# Cacfd1 (Calcium channel flower homolog), Mus musculus

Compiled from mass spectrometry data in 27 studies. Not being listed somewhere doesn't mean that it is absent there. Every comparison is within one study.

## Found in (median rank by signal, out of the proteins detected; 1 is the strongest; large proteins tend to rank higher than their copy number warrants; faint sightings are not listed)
- primary neurons | rank 1100 of 9200 (1 study)
- late 2-cell embryo | rank 1300 of 5200 (2 studies, 1100 to 1500)
- late 1-cell embryo | rank 1500 of 5200 (2 studies, 1000 to 1900)
- MII oocytes | rank 1600 of 5200 (2 studies, 1300 to 1800)
- oocytes | rank 1400 of 3600 (3 studies, 1100 to 2900)
- germinal vesicle oocytes | rank 1100 of 1600 (1 study)
- sublingual gland | rank 2200 of 3900 (1 study)
- cortical astrocytes | rank 3100 of 6500 (1 study)
- NSC-34 cells | rank 3500 of 6300 (1 study)
- thoracic aorta | rank 4000 of 7900 (1 study)
- cortical neurons | rank 3500 of 6000 (1 study)
- pancreas | rank 4000 of 7400 (2 studies, 3900 to 4000)
- colon epithelium (Mus musculus with Citrobacter rodentium) | rank 3800 of 6300 (1 study)
- CD4+ T cells | rank 4300 of 7400 (3 studies, 3800 to 4400)
- liver | rank 4500 of 7000 (4 studies, 3000 to 6400)
- embryonic fibroblasts | rank 4600 of 6700 (1 study)
- intestinal epithelial cells | rank 4800 of 7300 (1 study)
- fibroblasts | rank 5300 of 7900 (1 study)
- kidney | rank 5800 of 9000 (2 studies, 4800 to 6700)
- brain | rank 6200 of 9900 (1 study)
- hippocampus | rank 5700 of 8400 (1 study)

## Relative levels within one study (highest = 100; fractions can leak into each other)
- late 1-cell embryo 100, late 2-cell embryo 85, 4-cell embryo 76, 8-cell embryo 58, down to blastocyst 24

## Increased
- liver of adult male CD2F1 mice | C26 tumour-bearing cachexia vs PBS control, both vehicle-treated | 1.7x (n=4)

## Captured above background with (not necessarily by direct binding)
- lysosome immunoprecipitates from liver of adult mice | LysoTag (L+) lysosome IP vs control (L-) IP | 49x (n=3)